**Intracellular hyaluronan-binding protein 4 (Habp4), Mus musculus**

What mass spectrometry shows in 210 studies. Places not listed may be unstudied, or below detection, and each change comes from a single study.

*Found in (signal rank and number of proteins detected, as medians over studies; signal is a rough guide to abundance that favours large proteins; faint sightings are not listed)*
- hippocampal CA pyramidal cell layer  rank 760 of 3800 (1 study)
- dorsal root ganglion  rank 1700 of 7900 (3 studies, 1500 to 1800)
- thalamus  rank 1800 of 8800 (1 study)
- forebrain excitatory neurons  rank 1500 of 4700 (1 study)
- spinal cord  rank 1700 of 5300 (2 studies, 1300 to 2000)
- cerebral cortex  rank 1900 of 6500 (10 studies, middle half 1700 to 2000)
- olfactory bulb  rank 1500 of 3600 (1 study)
- prefrontal cortex  rank 1900 of 5600 (4 studies, 1500 to 2200)
- hypothalamus  rank 2000 of 6200 (6 studies, 1700 to 3100)
- neural retina  rank 2200 of 6200 (2 studies, 1800 to 2600)
- dentate gyrus granule cell layer  rank 1700 of 3700 (1 study)
- hippocampal neurons  rank 2400 of 7300 (2 studies, 2200 to 2500)
- brain  rank 2200 of 6000 (27 studies, middle half 1800 to 2700)
- frontal cortex  rank 1900 of 4200 (1 study)
- ventral tegmental area  rank 1700 of 3200 (1 study)
- cultured hippocampal neurons  rank 2000 of 4400 (1 study)
- testis  rank 2800 of 8400 (5 studies, 980 to 6000)
- hepatocytes  rank 2400 of 5800 (4 studies, 320 to 4600)
- primary hepatocytes  rank 2200 of 4900 (2 studies, 1300 to 3100)
- primary neurons  rank 3100 of 9200 (1 study)
- hippocampus  rank 2300 of 4900 (26 studies, middle half 2000 to 2600)
- cortical neurons  rank 3100 of 7700 (2 studies, 2100 to 4000)
- induced regulatory T cells  rank 2200 of 3800 (1 study)
- liver  rank 2600 of 5300 (55 studies, middle half 2000 to 3100)
- cerebellum  rank 2800 of 6000 (5 studies, 2000 to 3400)
- cortical GFP-negative cells  rank 2500 of 4700 (1 study)
- striatum  rank 3100 of 6700 (4 studies, 2700 to 3500)
- cortex  rank 2500 of 4200 (1 study)
- kidney tubules  rank 3000 of 6100 (2 studies, 2300 to 3700)
- kidney  rank 3100 of 6200 (4 studies, 2600 to 4500)
- pancreatic islets  rank 3400 of 7200 (4 studies, 3000 to 3900)
- corpus callosum  rank 2900 of 5100 (2 studies, 2500 to 3300)
- left atrium  rank 3000 of 5500 (1 study)
- muscle  rank 2500 of 3500 (1 study)
- retina  rank 2900 of 4800 (7 studies, 820 to 4800)
- spinal cord stem cell cultures  rank 3900 of 7700 (1 study)
- circle of Willis  rank 2800 of 4000 (1 study)
- left ventricle  rank 3300 of 4900 (1 study)
- heart  rank 3400 of 5100 (4 studies, 2300 to 3800)
- nucleus accumbens  rank 3400 of 5400 (1 study)
- podocytes  rank 4100 of 7400 (1 study)
- right atrium  rank 3500 of 5500 (2 studies, 3200 to 3800)
- round spermatids  rank 3500 of 5200 (1 study)
- right ventricle  rank 3500 of 5100 (1 study)
- diaphragm  rank 3800 of 6100 (1 study)
- spleen  rank 4700 of 8800 (2 studies, 3700 to 5600)
- Neuro-2a cells  rank 4400 of 7200 (2 studies, 3900 to 4900)
- embryonic fibroblasts  rank 4400 of 7200 (2 studies, 3600 to 5200)
- anterior presomitic mesoderm  rank 4600 of 7500 (1 study)
- fibroblasts  rank 4800 of 7900 (1 study)
- somites  rank 4700 of 7500 (1 study)
- posterior presomitic mesoderm  rank 4700 of 7400 (1 study)
- lung  rank 4600 of 6600 (3 studies, 1800 to 6200)
- pancreas  rank 5100 of 7900 (1 study)
- forebrain  rank 5100 of 7600 (1 study)
- B16-F10 cells  rank 5100 of 7400 (1 study)
- visceral adipose tissue  rank 5700 of 8700 (1 study)
- subcutaneous adipose tissue  rank 5800 of 8700 (1 study)

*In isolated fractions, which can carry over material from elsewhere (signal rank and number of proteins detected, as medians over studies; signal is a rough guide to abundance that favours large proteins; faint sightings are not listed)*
- testis, 80S ribosomes  rank 250 of 1400 (1 study)
- brain, pericentric heterochromatin  rank 690 of 2800 (1 study)
- liver, post-nuclear supernatant  rank 970 of 3800 (1 study)
- cerebral cortex, cytosol  rank 1400 of 8200 (1 study)
- inferior colliculus, synaptosome-enriched P2 fraction  rank 1200 of 4700 (1 study)
- cortical neuron soma, soma  rank 1500 of 5800 (1 study)
- hippocampus, cytosol  rank 1800 of 7800 (1 study)

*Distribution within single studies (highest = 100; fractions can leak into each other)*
- dorsal root ganglion 100, dorsal spinal cord 61

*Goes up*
- 4 weeks vs 1 week of age — brain of C57BL/6J mice — 1.5× (n=9)
- Rbm20 P635L knock-in vs wild type — NP-40 soluble fraction of left ventricles of 14-17 week old mice — 1.4× (n=6)
- wild-type Citrobacter rodentium infection vs uninfected — intestinal epithelial cells isolated from the colon of mice — 1.4× (n=2)
- hepatocyte-specific Atg7 knockout vs control — cytoplasmic fraction of livers from 3-month-old C57BL/6 mice — 2.3×
- hepatocyte Atg7 knockout with p62 S351A vs control — cytoplasmic fraction of livers from 3-month-old C57BL/6 mice — 2×
- cold (5 °C) vs thermoneutral (30 °C), 3 weeks — subcutaneous white adipose tissue of male C57BL/6J mice — 2.1× (n=5)

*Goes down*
- NMDA-induced chemical LTD vs untreated — primary cortical neurons cultured from E16.5 C57BL/6 mouse embryos — 1.6× (n=4)
- CYLD-deficient vs wild-type, day 3 of reprogramming — mouse embryonic fibroblasts and early iPSC colonies during reprogramming with Yamanaka factors — 2.9× (n=3)
- day 3 vs day 0 of reprogramming, wild-type — mouse embryonic fibroblasts and early iPSC colonies during reprogramming with Yamanaka factors — 2.7× (n=3)
- day 3 vs day 0 of reprogramming, CYLD-deficient — mouse embryonic fibroblasts and early iPSC colonies during reprogramming with Yamanaka factors — 3.7× (n=3)
- CCl4 vs olive oil control — liver of male C57BL/6 mice — 1.3× (n=3)
- liver-specific Lonp1 knockout vs wild type — liver of mice — 3× (n=3)
- postnatal day 15 vs day 10 — oocytes isolated from mouse ovaries — 1.6× (n=6)
- 24 h 2D culture of primary hepatocytes vs whole liver — primary hepatocytes isolated from liver of adult male C57BL/6NTac mice and 2D-cultured vs liver of adult male C57BL/6NTac mice — 3.1× (n=8)
- Mov10l1 conditional knockout vs littermate control — testes of adult mice — 13× (n=5)

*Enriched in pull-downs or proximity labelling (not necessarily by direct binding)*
- poly-dG pull-down vs poly-dA pull-down — biotin-poly-dG (15-mer) pull-downs from brain lysate of 16-week-old C57BL/6J mice vs biotin-poly-dA (15-mer) pull-downs from brain lysate of 16-week-old C57BL/6J mice — 8.3× (n=2)
- anti-RBM5 rabbit antibody pull-down vs no-antibody control, wild type — brain tissue of wild-type and R6/2 Huntington's disease model mice, co-immunoprecipitation — 3.6× (n=4)
- UV cross-linked vs non-cross-linked, R6/2 model — RNA-bound peptides from brain cells of 12-week-old wild-type and R6/2 Huntington's disease model mice — 380× (n=5)
- Advillin-Cre TurboID vs Cre-negative control, both given biotin water — streptavidin pull-downs from L3-L5 dorsal root ganglia of adult mice fed biotin water — 8.1× (n=8)
- GST-Zfp697 pull-down vs GST alone — GST pull-downs from nuclear extracts of livers of adult male C57BL/6N mice — 2× (n=3)
- APEX2 labeling vs APEX2-negative control — streptavidin pull-downs from ventral midbrain of adult mice with APEX2 expressed in dopaminergic neurons — quantified only in VM APEX2 (n=4)

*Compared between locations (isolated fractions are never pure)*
- isolated brain endothelial cells vs full brain tissue — Mus musculus — 30× lower (n=4)
- dentate gyrus granule cells vs CA pyramidal cells — Mus musculus — 3× lower (n=2)
- dorsal spinal cord vs dorsal root ganglia — Mus musculus — 1.6× lower (n=6)
- kidney vs brain — Mus musculus — 1.4× lower (n=2)
- kidney vs liver, ZT10 — Mus musculus nuclear extract — 2.5× lower (n=3)
- lung vs liver, ZT7 — Mus musculus nuclear extract — 4.9× lower (n=3)
- lung vs liver, ZT10 — Mus musculus nuclear extract — 3.2× lower (n=3)

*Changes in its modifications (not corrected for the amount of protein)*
- S108 phosphorylation (Q9JKS5): JAK2 V617F vs wild-type JAK2, both untreated — mouse Ba/F3 pro-B cells expressing JAK2 — quantified only in V617F untreated (n=4)
- S108 phosphorylation (Q9JKS5): Ybx1 shRNA knockdown vs non-targeting shRNA — mouse Ba/F3 pro-B cells expressing JAK2 V617F — 2× higher (n=4)
- S108 phosphorylation (Q9JKS5): long-acting glucagon analogue vs vehicle, chow diet — liver of mice — 1.6× lower (n=4)
- S108 phosphorylation (Q9JKS5): 32 °C vs 37 °C, both in 350 mOsm/l medium — quiescent primary lung fibroblasts from mice, grown to confluence in culture — 1.5× higher (n=2)
- S206 phosphorylation (Q9JKS5): TrkC D240A;D242A knock-in vs wild type — cortex of 4-6 week-old mice — 1.5× higher (n=4)
- S206 phosphorylation (Q9JKS5): pilocarpine-induced status epilepticus vs mock treatment, both 4 h after, diazepam given to both — hippocampus of adult male C57BL/6N mice — 1.6× lower (n=4)
- S220 phosphorylation (Q9JKS5): high KCl (56 mM, 5 min) vs low KCl (5.6 mM, 5 min) — cultured hippocampal neurons from mouse embryos (DIV21) — 2.7× higher (n=4)
- S220 phosphorylation (Q9JKS5): pilocarpine-induced status epilepticus vs mock treatment, both 4 h after, diazepam given to both — hippocampus of adult male C57BL/6N mice — 2× lower (n=4)
- S74 phosphorylation (Q9JKS5): pilocarpine-induced status epilepticus vs mock treatment, both 4 h after, diazepam given to both — hippocampus of adult male C57BL/6N mice — 1.3× lower (n=4)